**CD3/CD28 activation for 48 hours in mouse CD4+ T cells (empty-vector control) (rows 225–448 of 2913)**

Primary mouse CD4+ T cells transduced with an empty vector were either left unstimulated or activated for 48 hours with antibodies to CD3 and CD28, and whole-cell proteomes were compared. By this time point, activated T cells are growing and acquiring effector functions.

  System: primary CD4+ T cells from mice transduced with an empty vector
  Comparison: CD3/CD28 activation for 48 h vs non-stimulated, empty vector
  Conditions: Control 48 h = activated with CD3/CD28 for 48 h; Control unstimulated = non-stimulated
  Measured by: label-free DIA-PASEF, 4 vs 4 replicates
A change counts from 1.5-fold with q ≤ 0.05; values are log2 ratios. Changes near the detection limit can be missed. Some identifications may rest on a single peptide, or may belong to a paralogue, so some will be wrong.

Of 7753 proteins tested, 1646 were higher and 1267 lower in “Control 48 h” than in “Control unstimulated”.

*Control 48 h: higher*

| Gene | Protein name | Log2 fold change | Same direction in | q |
| --- | --- | --- | --- | --- |
| Paat | ATPase PAAT | +2.1 | 4/4 | 1e-06 |
| Slc25a33 | Solute carrier family 25 member 33 | +2.1 | 4/4 | 4e-06 |
| Sema7a | Semaphorin-7A | +2.1 | 4/4 | 6e-06 |
| Nfil3 | Nuclear factor interleukin-3-regulated protein | +2.1 | 4/4 | 2e-08 |
| Cmtr2 | Cap-specific mRNA (nucleoside-2'-O-)-methyltransferase 2 | +2.1 | 4/4 | 0.002 |
| Il2ra | Interleukin-2 receptor subunit alpha | +2.1 | 4/4 | 2e-10 |
| Irs2 | Insulin receptor substrate 2 | +2.0 | 4/4 | 2e-07 |
| Slc2a6 | Solute carrier family 2, facilitated glucose transporter member 6 | +2.0 | 4/4 | 2e-07 |
| Junb | Transcription factor JunB | +2.0 | 4/4 | 1e-07 |
| Myo1e | Unconventional myosin-Ie | +2.0 | 4/4 | 5e-08 |
| Rnf19a | E3 ubiquitin-protein ligase RNF19A | +2.0 | 4/4 | 1e-05 |
| Ulbp1 | UL16 binding protein 1 | +2.0 | 4/4 | 1e-06 |
| Tnfsf4 | Tumor necrosis factor ligand superfamily member 4 | +2.0 | 4/4 | 0.0001 |
| Tax1bp1 | Tax1-binding protein 1 homolog | +2.0 | 4/4 | 2e-10 |
| Akap1 | A-kinase anchor protein 1, mitochondrial | +2.0 | 4/4 | 5e-09 |
| Tgfb1 | Transforming growth factor beta-1 proprotein | +2.0 | 4/4 | 2e-09 |
| Slc25a36 | Solute carrier family 25 member 36 | +2.0 | 4/4 | 7e-06 |
| 0610012G03Rik | RIKEN cDNA 0610012G03 gene | +2.0 | 4/4 | 1e-07 |
| Gstt1 | Glutathione S-transferase theta-1 | +1.9 | 4/4 | 6e-07 |
| St6galnac4 | Alpha-N-acetyl-neuraminyl-2,3-beta-galactosyl-1,3-N-acetyl-galactosaminide alpha-2,6-sialyltransferase | +1.9 | 4/4 | 4e-06 |
| Cpox | Oxygen-dependent coproporphyrinogen-III oxidase, mitochondrial | +1.9 | 4/4 | 7e-10 |
| Akr1c18 | Aldo-keto reductase family 1 member C18 | +1.9 | 4/4 | 1e-09 |
| Chsy1 | Chondroitin sulfate synthase 1 | +1.9 | 4/4 | 2e-07 |
| Bst2 | Bone marrow stromal antigen 2 | +1.9 | 4/4 | 2e-09 |
| Znrd2 | Protein ZNRD2 | +1.9 | 4/4 | 8e-07 |
| Irf4 | Interferon regulatory factor 4 | +1.9 | 4/4 | 6e-10 |
| Larp4 | La-related protein 4 | +1.9 | 4/4 | 5e-09 |
| Plod3 | Multifunctional procollagen lysine hydroxylase and glycosyltransferase LH3 | +1.9 | 4/4 | 2e-08 |
| B3galnt2 | UDP-GalNAc:beta-1,3-N-acetylgalactosaminyltransferase 2 | +1.9 | 4/4 | 0.0005 |
| Itm2c | Integral membrane protein 2C | +1.9 | 4/4 | 1e-07 |
| Prxl2a | Peroxiredoxin-like 2A | +1.9 | 4/4 | 9e-09 |
| Rai14 | Ankycorbin | +1.9 | 4/4 | 1e-08 |
| Tp53 | Cellular tumor antigen p53 | +1.9 | 4/4 | 3e-09 |
| Slc4a7 | Anion exchange protein | +1.9 | 4/4 | 2e-09 |
| Impact | Protein IMPACT | +1.8 | 4/4 | 4e-07 |
| Serpine2 | Glia-derived nexin | +1.8 | 4/4 | 3e-08 |
| Cers6 | Ceramide synthase 6 | +1.8 | 4/4 | 7e-06 |
| Zfand5 | AN1-type zinc finger protein 5 | +1.8 | 4/4 | 6e-07 |
| Fpgs | Folylpolyglutamate synthase, mitochondrial | +1.8 | 4/4 | 6e-07 |
| Mcrip2 | MAPK regulated corepressor interacting protein 2 | +1.8 | 4/4 | 2e-05 |
| Rbis | Ribosomal biogenesis factor | +1.8 | 4/4 | 1e-06 |
| Cnih4 | Protein cornichon homolog 4 | +1.8 | 4/4 | 0.0005 |
| Tmem59 | Transmembrane protein 59 | +1.8 | 4/4 | 1e-07 |
| Tspan13 | Tetraspanin-13 | +1.8 | 4/4 | 1e-07 |
| Ttc39c | Tetratricopeptide repeat protein 39C | +1.8 | 4/4 | 3e-06 |
| Kct2 | Keratinocyte-associated transmembrane protein 2 | +1.8 | 4/4 | 6e-07 |
| Rilpl2 | RILP-like protein 2 | +1.8 | 4/4 | 5e-09 |
| Elovl1 | Very long chain fatty acid elongase 1 | +1.7 | 4/4 | 8e-08 |
| Tfrc | Transferrin receptor protein 1 | +1.7 | 4/4 | 2e-09 |
| Atpsckmt | ATP synthase subunit C lysine N-methyltransferase | +1.7 | 4/4 | 6e-07 |
| Tmem245 | Transmembrane protein 245 | +1.7 | 4/4 | 2e-07 |
| Tmem41b | Transmembrane protein 41B | +1.7 | 4/4 | 2e-08 |
| Myo19 | Unconventional myosin-XIX | +1.7 | 4/4 | 9e-07 |
| Tspan31 | Tetraspanin-31 | +1.7 | 4/4 | 8e-08 |
| Nt5dc3 | 5'-nucleotidase domain-containing protein 3 | +1.7 | 4/4 | 7e-09 |
| Crybg3 | Beta-gamma crystallin domain containing 3 | +1.7 | 4/4 | 0.001 |
| Tnfrsf4 | Tumor necrosis factor receptor superfamily member 4 | +1.7 | 4/4 | 5e-08 |
| Slc25a32 | Solute carrier family 25 member 32 | +1.7 | 4/4 | 3e-08 |
| Nop53 | Ribosome biogenesis protein NOP53 | +1.7 | 4/4 | 2e-08 |
| Fam241a | Uncharacterized protein FAM241A | +1.7 | 4/4 | 9e-07 |
| Eef1akmt4 | EEF1A lysine methyltransferase 4 | +1.7 | 4/4 | 2e-07 |
| Pros1 | Vitamin K-dependent protein S | +1.7 | 4/4 | 1e-09 |
| Slamf7 | SLAM family member 7 | +1.7 | 4/4 | 3e-07 |
| Serpinb9b | R86 | +1.7 | 4/4 | 1e-07 |
| Smim26 | Gene model 561, (NCBI) | +1.7 | 4/4 | 7e-07 |
| Cnmd | Leukocyte cell-derived chemotaxin 1 | +1.7 | 4/4 | 0.0005 |
| Slc31a1 | High affinity copper uptake protein 1 | +1.6 | 4/4 | 1e-07 |
| Agpat2 | 1-acyl-sn-glycerol-3-phosphate acyltransferase beta | +1.6 | 4/4 | 3e-05 |
| Notch1 | Neurogenic locus notch homolog protein 1 | +1.6 | 4/4 | 2e-08 |
| Mgat5 | Alpha-1,6-mannosylglycoprotein 6-beta-N-acetylglucosaminyltransferase A | +1.6 | 4/4 | 3e-07 |
| Trgc4 | T cell receptor gamma, constant 4 | +1.6 | 4/4 | 0.0001 |
| Tmem120a | Transmembrane protein 120A | +1.6 | 4/4 | 8e-07 |
| Phlda3 | Pleckstrin homology-like domain family A member 3 | +1.6 | 4/4 | 1e-07 |
| Crtap | Cartilage-associated protein | +1.6 | 4/4 | 2e-07 |
| Metap2 | Methionine aminopeptidase 2 | +1.6 | 4/4 | 7e-10 |

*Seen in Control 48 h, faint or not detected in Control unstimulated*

| Gene | Description | Replicates detected |
| --- | --- | --- |
| Mul1 | Mitochondrial ubiquitin ligase activator of NFKB 1 | 4/4 |
| Pdcd1lg2 | Programmed cell death 1 ligand 2 | 4/4 |
| Cercam | Inactive glycosyltransferase 25 family member 3 | 4/4 |
| Lhpp | Phospholysine phosphohistidine inorganic pyrophosphate phosphatase | 4/4 |
| Upp1 | Uridine phosphorylase 1 | 4/4 |
| Marchf6 | E3 ubiquitin-protein ligase MARCHF6 | 4/4 |
| Zbtb32 | Zinc finger and BTB domain containing 32 | 4/4 |
| Cdc6 | Cell division control protein 6 homolog | 4/4 |
| Egr3 | Early growth response protein 3 | 4/4 |
| Cd63 | CD63 antigen | 4/4 |
| Ndfip2 | NEDD4 family-interacting protein 2 | 4/4 |
| Dnajb9 | DnaJ homolog subfamily B member 9 | 4/4 |
| Il15ra | Interleukin-15 receptor subunit alpha | 4/4 |
| Gap43 | Neuromodulin | 4/4 |
| Cln8 | Protein CLN8 | 4/4 |
| Gtdc1 | tRNA-queuosine alpha-mannosyltransferase | 4/4 |
| Tnks | Poly [ADP-ribose] polymerase tankyrase-1 | 4/4 |
| Odc1 | Ornithine decarboxylase | 4/4 |
| Lyrm1 | LYR motif-containing protein 1 | 4/4 |
| Rnf130 | E3 ubiquitin-protein ligase RNF130 | 4/4 |
| Rnd3 | Rho-related GTP-binding protein RhoE | 4/4 |
| Lama5 | Laminin subunit alpha-5 | 4/4 |
| Il4 | Interleukin-4 | 4/4 |
| Rab12 | Ras-related protein Rab-12 | 4/4 |
| Il4i1 | L-amino-acid oxidase | 4/4 |
| Eomes | Eomesodermin homolog | 4/4 |
| Slc15a3 | Solute carrier family 15 member 3 | 4/4 |
| Zdhhc12 | Palmitoyltransferase ZDHHC12 | 4/4 |
| Plaur | Urokinase plasminogen activator surface receptor | 4/4 |
| Dolk | Dolichol kinase | 4/4 |
| Kcnk5 | Potassium channel TASK2 | 4/4 |
| Rnf187 | E3 ubiquitin-protein ligase RNF187 | 4/4 |
| Slc37a1 | Glucose-6-phosphate exchanger SLC37A1 | 4/4 |
| Hgd | Homogentisate 1,2-dioxygenase | 4/4 |
| Znf385a | Zinc finger protein 385A | 4/4 |
| Gpm6b | Neuronal membrane glycoprotein M6-b | 4/4 |
| Siglec5 | Sialic acid-binding Ig-like lectin 5 | 4/4 |
| Nipa2 | Magnesium transporter NIPA2 | 4/4 |
| Gldc | Glycine dehydrogenase (decarboxylating), mitochondrial | 4/4 |
| Snx10 | Sorting nexin-10 | 4/4 |
| Ttll4 | Tubulin monoglutamylase TTLL4 | 4/4 |
| Gdpd1 | Lysophospholipase D GDPD1 | 4/4 |
| Papss2 | Bifunctional 3'-phosphoadenosine 5'-phosphosulfate synthase 2 | 4/4 |
| Nudt22 | Uridine diphosphate glucose pyrophosphatase NUDT22 | 4/4 |
| Ppp2r3a | 3222402P14Rik protein | 4/4 |
| Lat2 | Linker for activation of T-cells family member 2 | 4/4 |
| Jun | Transcription factor Jun | 4/4 |
| Pex2 | Peroxisome biogenesis factor 2 | 4/4 |
| Sytl3 | Synaptotagmin-like protein 3 | 4/4 |
| Cd68 | Macrosialin | 4/4 |
| Ier5 | Immediate early response gene 5 protein | 4/4 |
| Dzip3 | E3 ubiquitin-protein ligase DZIP3 | 4/4 |
| Pon3 | Serum paraoxonase/lactonase 3 | 4/4 |
| Mpzl2 | Myelin protein zero-like protein 2 | 4/4 |
| Csf1 | Macrophage colony-stimulating factor 1 | 4/4 |
| Mtx3 | Metaxin | 4/4 |
| Nrxn1 | Neurexin-1 | 4/4 |
| Myo10 | Unconventional myosin-X | 4/4 |
| Bmpr2 | Bone morphogenetic protein receptor type-2 | 4/4 |
| Rgs16 | Regulator of G-protein signaling 16 | 4/4 |
| Atp10a | Phospholipid-transporting ATPase VA | 4/4 |
| Ttc3 | E3 ubiquitin-protein ligase TTC3 | 4/4 |
| Zdhhc17 | Palmitoyltransferase ZDHHC17 | 4/4 |
| Pcolce | Procollagen C-endopeptidase enhancer 1 | 4/4 |
| Prag1 | Inactive tyrosine-protein kinase PRAG1 | 4/4 |
| Fbxl14 | F-box/LRR-repeat protein 14 | 4/4 |
| Tp53rkb | EKC/KEOPS complex subunit Tp53rkb | 4/4 |
| Fastk | Fas-activated serine/threonine kinase | 4/4 |
| Hif1a | Hypoxia-inducible factor 1-alpha | 4/4 |
| Ccng1 | Cyclin-G1 | 4/4 |
| Tug1 | Taurine up-regulated 1 protein | 4/4 |
| Ptprk | Receptor-type tyrosine-protein phosphatase kappa | 4/4 |
| Ppp1r15b | Protein phosphatase 1 regulatory subunit 15B | 4/4 |
| Ccdc186 | Coiled-coil domain-containing protein 186 | 4/4 |
| Lrrc58 | Leucine-rich repeat-containing protein 58 | 4/4 |

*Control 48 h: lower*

| Gene name | Protein name | Log2 fold change | Same direction in | q |
| --- | --- | --- | --- | --- |
| Eeig1 | Early estrogen-induced gene 1 protein | -1.7 | 4/4 | 4e-08 |
| Rcbtb2 | RCC1 and BTB domain-containing protein 2 | -1.7 | 4/4 | 3e-07 |
| Tmem71 | Transmembrane protein 71 | -1.7 | 4/4 | 2e-06 |
| Ptpn18 | Protein tyrosine phosphatase, non-receptor type 18 | -1.7 | 4/4 | 2e-07 |
| Mien1 | Migration and invasion enhancer 1 | -1.7 | 4/4 | 2e-05 |
| Cotl1 | Coactosin-like protein | -1.7 | 4/4 | 2e-09 |
| Sit1 | Signaling threshold-regulating transmembrane adapter 1 | -1.7 | 4/4 | 1e-09 |
| Txnip | Thioredoxin-interacting protein | -1.7 | 4/4 | 1e-06 |
| Dgka | Diacylglycerol kinase alpha | -1.7 | 4/4 | 6e-10 |
| Ifnar2 | Interferon alpha/beta receptor 2 | -1.7 | 4/4 | 0.002 |
| Trbv13-3 | T cell receptor beta, variable 13-3 | -1.7 | 3/3 | 0.0001 |
| Samhd1 | Deoxynucleoside triphosphate triphosphohydrolase SAMHD1 | -1.7 | 4/4 | 6e-10 |
| H2bc18 | Histone H2B type 2-B | -1.7 | 4/4 | 0.008 |
| Gimap7 | GTPase, IMAP family member 7 | -1.7 | 4/4 | 4e-10 |
| Cxcr3 | C-X-C chemokine receptor type 3 | -1.7 | 4/4 | 4e-06 |
| Glrx | Glutaredoxin-1 | -1.7 | 4/4 | 2e-08 |
| Akap12 | A-kinase anchor protein 12 | -1.7 | 4/4 | 5e-05 |
| Acyp1 | Acylphosphatase-1 | -1.7 | 4/4 | 1e-09 |
| Cryl1 | Lambda-crystallin homolog | -1.7 | 4/4 | 3e-05 |
| Pdlim1 | PDZ and LIM domain protein 1 | -1.7 | 4/4 | 1e-09 |
| Scml4 | Sex comb on midleg-like protein 4 | -1.6 | 4/4 | 2e-05 |
| Q8K207 | Uncharacterized protein C1orf21 homolog | -1.6 | 2/2 | 4e-05 |
| Ccdc15 | Coiled-coil domain-containing protein 15 | -1.6 | 4/4 | 0.0002 |
| Map2k6 | Dual specificity mitogen-activated protein kinase kinase 6 | -1.6 | 4/4 | 9e-07 |
| Cmpk2 | UMP-CMP kinase 2, mitochondrial | -1.6 | 4/4 | 2e-06 |
| Wasf2 | Actin-binding protein WASF2 | -1.6 | 4/4 | 6e-07 |
| Pycard | Apoptosis-associated speck-like protein containing a CARD | -1.6 | 4/4 | 1e-09 |
| Samd1 | Sterile alpha motif domain-containing protein 1 | -1.6 | 4/4 | 3e-08 |
| Tecpr1 | Tectonin beta-propeller repeat-containing protein 1 | -1.6 | 4/4 | 4e-09 |
| Hmgn2 | Non-histone chromosomal protein HMG-17 | -1.6 | 4/4 | 3e-06 |
| Ablim1 | Actin-binding LIM protein 1 | -1.6 | 4/4 | 2e-08 |
| Gimap4 | GTPase IMAP family member 4 | -1.6 | 4/4 | 6e-10 |
| Arhgap9 | ArhGAP9 | -1.6 | 4/4 | 3e-09 |
| Actn1 | Alpha-actinin-1 | -1.6 | 4/4 | 1e-09 |
| Klf13 | Krueppel-like factor 13 | -1.6 | 4/4 | 7e-09 |
| Arhgap15 | Rho GTPase-activating protein 15 | -1.6 | 4/4 | 4e-09 |
| Itgb7 | Integrin beta-7 | -1.6 | 4/4 | 8e-10 |
| Eef2k | Eukaryotic elongation factor 2 kinase | -1.6 | 4/4 | 1e-06 |
| Pimreg | Protein PIMREG | -1.6 | 4/4 | 8e-07 |
| Gvin1 | Interferon-induced very large GTPase 1 | -1.6 | 4/4 | 1e-09 |
| Nfyb | Nuclear transcription factor Y subunit beta | -1.6 | 4/4 | 0.0002 |
| Cript | Cysteine-rich PDZ-binding protein | -1.6 | 4/4 | 4e-06 |
| Kif21b | Kinesin family member 21B | -1.6 | 4/4 | 2e-08 |
| Sfn | 14-3-3 protein sigma | -1.6 | 4/4 | 5e-05 |
| Ndrg1 | Protein NDRG1 | -1.6 | 4/4 | 4e-09 |
| Selplg | P-selectin glycoprotein ligand 1 | -1.6 | 3/3 | 8e-06 |
| Jakmip1 | Janus kinase and microtubule-interacting protein 1 | -1.6 | 4/4 | 5e-08 |
| Tbc1d10c | Carabin | -1.6 | 4/4 | 7e-09 |
| H1f10 | H1 histone family, member X | -1.6 | 2/2 | 0.0007 |
| Ikzf3 | Zinc finger protein Aiolos | -1.6 | 4/4 | 5e-09 |
| Rida | 2-iminobutanoate/2-iminopropanoate deaminase | -1.5 | 4/4 | 4e-08 |
| Hdac7 | Histone deacetylase 7 | -1.5 | 4/4 | 6e-08 |
| Ifit1 | Antiviral innate immune response effector IFIT1 | -1.5 | 4/4 | 6e-05 |
| Dnajc9 | DnaJ homolog subfamily C member 9 | -1.5 | 4/4 | 2e-08 |
| Psmc3ip | Homologous-pairing protein 2 homolog | -1.5 | 4/4 | 0.0001 |
| Card11 | Caspase recruitment domain-containing protein 11 | -1.5 | 4/4 | 4e-08 |
| Jmjd7 | Jumonji domain containing 7 | -1.5 | 3/3 | 2e-05 |
| Sumo3 | Small ubiquitin-related modifier 3 | -1.5 | 4/4 | 3e-08 |
| Bcl9l | B-cell CLL/lymphoma 9-like protein | -1.5 | 4/4 | 2e-06 |
| Mov10 | Putative helicase MOV-10 | -1.5 | 4/4 | 1e-09 |
| Itga6 | Integrin alpha-6 | -1.5 | 4/4 | 1e-09 |
| Ube2h | Ubiquitin-conjugating enzyme E2 H | -1.5 | 4/4 | 2e-08 |
| Rin3 | Ras and Rab interactor 3 | -1.5 | 4/4 | 3e-09 |
| Dapk2 | Death-associated protein kinase 2 | -1.5 | 2/2 | 0.004 |
| Tbxa2r | Thromboxane A2 receptor | -1.5 | 4/4 | 7e-06 |
| Fgd3 | FYVE, RhoGEF and PH domain containing 3 | -1.5 | 4/4 | 3e-07 |
| Arl5c | ADP-ribosylation factor-like protein 5C | -1.5 | 3/3 | 0.0005 |
| Ets1 | Protein C-ets-1 | -1.5 | 4/4 | 8e-09 |
| Zer1 | Protein zer-1 homolog | -1.5 | 4/4 | 3e-07 |
| Ublcp1 | Ubiquitin-like domain-containing CTD phosphatase 1 | -1.5 | 4/4 | 2e-07 |
| Vwa5a | von Willebrand factor A domain-containing protein 5A | -1.5 | 4/4 | 4e-09 |
| Grap2 | GRB2-related adaptor protein 2 | -1.5 | 4/4 | 3e-09 |
| Arpc5 | Actin-related protein 2/3 complex subunit 5 | -1.5 | 4/4 | 2e-07 |
| Gimap9 | GTPase IMAP family member 9 | -1.5 | 4/4 | 3e-08 |